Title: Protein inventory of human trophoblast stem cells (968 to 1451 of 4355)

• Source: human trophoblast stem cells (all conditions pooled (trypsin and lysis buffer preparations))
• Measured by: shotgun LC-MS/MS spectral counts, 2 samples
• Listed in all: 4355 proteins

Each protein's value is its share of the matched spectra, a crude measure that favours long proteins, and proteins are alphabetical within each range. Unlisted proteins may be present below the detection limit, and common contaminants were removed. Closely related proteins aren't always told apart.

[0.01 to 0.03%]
• AAMP
• ABCD3
• ABCE1
• ABCF2
• ACAA1
• ACAA2
• ACO1
• ACOT7
• ACOT9
• ACP1
• ACSF2
• ACSS2
• ACTR1A
• ADH5
• ADI1
• AGFG1
• AGRN
• AHCYL1
• AIMP2
• AKR1A1
• ALDH1A1
• ANLN
• ANO6
• ANP32B
• ANXA4
• AP2A2
• AP2M1
• API5
• APLP2
• APMAP
• APPL1
• ARF5
• ARFGEF1
• ARHGAP1
• ARHGAP17
• ARHGAP45
• ARHGDIB
• ARL3
• ARPC2
• ARPC3
• ARRB1
• ASNS
• ATAD3A
• ATP13A1
• ATP1B3
• ATP5PB
• ATP5PD
• ATP6V1C1
• ATP6V1E1
• ATP6V1H
• ATXN2L
• BCLAF1
• BICD2
• BLMH
• BOLA2
• BPNT1
• BTF3L4
• BUB3
• C1QBP
• C6orf132
• CAB39
• CACYBP
• CARHSP1
• CARMIL1
• CBL
• CBS
• CBX3
• CBX5
• CCAR1
• CDC42BPB
• CDV3
• CFL2
• CHORDC1
• CKMT1A
• CLASP2
• CLPB
• CLPTM1
• CLTA
• COBLL1
• COG2
• COPE
• COPS3
• COPS5
• CORO1B
• CORO7
• COX5A
• CPPED1
• CPSF2
• CRABP1
• CRK
• CRKL
• CSNK2A2
• CSNK2B
• CSTB
• DAB2
• DBI
• DCTPP1
• DDOST
• DDX18
• DDX19A
• DEK
• DHX30
• DHX36
• DIAPH3
• DICER1
• DIP2B
• DIS3
• DLG1
• DNAJA1
• DNAJB11
• DNMT1
• DOCK7
• DRG1
• DSTN
• DYNLL1
• ECHS1
• EDC4
• EFHD2
• EGFR
• EIF1
• EIF2A
• EIF3H
• EIF3J
• ELAVL1
• ELOC
• ELP1
• ENDOD1
• EPS8L1
• ERH
• ERMP1
• ETF1
• ETHE1
• F11R
• FAM3C
• FAM98B
• FBXO2
• FDXR
• FEN1
• FHL1
• FHL2
• FTSJ3
• FUS
• FXR1
• GCA
• GCSH
• GET3
• GGCT
• GIPC1
• GLB1
• GLG1
• GNA13
• GNAI2
• GNB2
• GNS
• GOLGA5
• GOPC
• GPD2
• GRB2
• GSR
• GSS
• GSTK1
• GYS1
• H2AZ1
• H2BC26
• HAT1
• HGS
• HIBADH
• HIBCH
• HINT1
• HIP1
• HM13
• HMGB2
• HNRNPA0
• HNRNPAB
• HNRNPH2
• HOOK3
• HPRT1
• HSBP1
• HSD3B1
• HSDL2
• IDI1
• ILK
• IPO4
• IRGQ
• ISG15
• ITGA3
• ITGA5
• KANK4
• KDM1A
• KLC2
• KPNA3
• KPNA4
• L1TD1
• LAMB3
• LAMC2
• LAMP1
• LAMTOR5
• LARP1
• LCMT1
• LIG1
• LRRC47
• LTN1
• MAN2A1
• MAP2K1
• MAP4K4
• MAPK14
• MARCKSL1
• MAVS
• MCAM
• MCM6
• MDN1
• ME2
• MEAK7
• MEMO1
• METAP1
• MGLL
• MMP14
• MMS19
• MRE11
• MRPS22
• MRPS9
• MSH2
• MTX1
• MYG1
• MYO5B
• NAA10
• NAA50
• NAE1
• NANS
• NAPG
• NCK2
• NCLN
• NDUFS2
• NDUFS3
• NDUFV1
• NEK9
• NENF
• NHERF2
• NIT1
• NIT2
• NLN
• NLRP7
• NME2
• NOMO1
• NOMO3
• NOP2
• NOSIP
• NPLOC4
• NRBP1
• NSF
• NT5DC1
• NUDT5
• NUFIP2
• NUP107
• NUP133
• NUP153
• NUP155
• NUP62
• NXN
• OGT
• OSTF1
• P3H1
• PAF1
• PAFAH1B1
• PAPOLA
• PAPSS1
• PARP4
• PDCD10
• PDCD5
• PDE12
• PDLIM2
• PDLIM3
• PDS5A
• PDS5B
• PDXDC1
• PFKM
• PGLS
• PGM3
• PGRMC2
• PI4KA
• PICALM
• PIP4K2C
• PKN2
• PLCB3
• PLCD1
• PLOD3
• PMPCA
• PMPCB
• PNN
• POLR2B
• PPAT
• PPFIA1
• PPID
• PPM1B
• PPP2R1B
• PPP2R2A
• PPP3CA
• PPP4R1
• PRDX2
• PRPF4
• PRPF40A
• PSAP
• PSMA2
• PSMA3
• PSMA4
• PSMA7
• PSMB2
• PSMB3
• PSMB5
• PSMD8
• PSME2
• PSME4
• PSPC1
• PTGES3
• PTK2
• PTMA
• PTPN23
• PXDN
• PYCR1
• RAB11FIP4
• RAB2A
• RAB31
• RABGAP1
• RAD21
• RAE1
• RALA
• RANBP1
• RAP1B
• RBM14
• RBM25
• RBM8A
• RCOR1
• RHOG
• RPA1
• RPAP3
• RPL10
• RPL13
• RPL14
• RPL15
• RPL18A
• RPL19
• RPL23
• RPL27
• RPL27A
• RPL32
• RPL8
• RPL9
• RPS11
• RPS15A
• RPS21
• RPS24
• RPS28
• RPS9
• RRM1
• RRP12
• RSL1D1
• RTN3
• S100A10
• SAE1
• SAMHD1
• SAR1A
• SARNP
• SART1
• SART3
• SCD
• SCRIB
• SCYL2
• SEC23IP
• SEPHS1
• SERPINB1
• SERPINB6
• SETD3
• SF1
• SF3A3
• SF3B5
• SFXN3
• SGTA
• SH2D4A
• SH3BP1
• SH3GL1
• SH3GLB2
• SH3PXD2B
• SHROOM2
• SIN3A
• SLC16A3
• SLC20A2
• SLC25A4
• SLC27A6
• SLC44A2
• SLC7A8
• SLC9A1
• SLIRP
• SMAP
• SMARCA5
• SMCHD1
• SNRNP70
• SNRPA1
• SNRPD2
• SNX18
• SNX3
• SON
• SORT1
• SPECC1L
• SPTLC1
• SQSTM1
• SRGAP2
• SRI
• SRM
• SRP14
• SRP72
• SRPK1
• SRSF3
• SRSF4
• SRSF7
• SSBP1
• SSR1
• STAM
• STAU1
• STK24
• STK3
• STRN3
• STT3A
• STX7
• SUCLG2
• SUN1
• SUN2
• SUPT5H
• SUPT6H
• SVIL
• SYAP1
• TAF15
• TBCE
• TBL3
• TCEA1
• TCOF1
• TFAM
• THOP1
• TIGAR
• TIMM44
• TM9SF3
• TMED9
• TMEM40
• TMEM43
• TMF1
• TMSB4X
• TMX1
• TNPO3
• TNS3
• TOR1AIP1
• TPD52
• TPM3
• TPMT
• TRIM25
• TRIP10
• TRIP11
• TRIP12
• TRPV2
• TUBGCP2
• TWF1
• TWF2
• TXNDC12
• UBE2G1
• UBE2K
• UBE2O
• UBE4B
• UBQLN2
• UCHL5
• UMPS
• UNC13D
• UNC45A
• UQCRFS1
• USP10
• VAPA
• VBP1
• VPS26A
• VPS29
• VWA8
• WARS1
• WFS1
• XPO5
• XRN2
• YBX1
• ZNF326
• ZNF638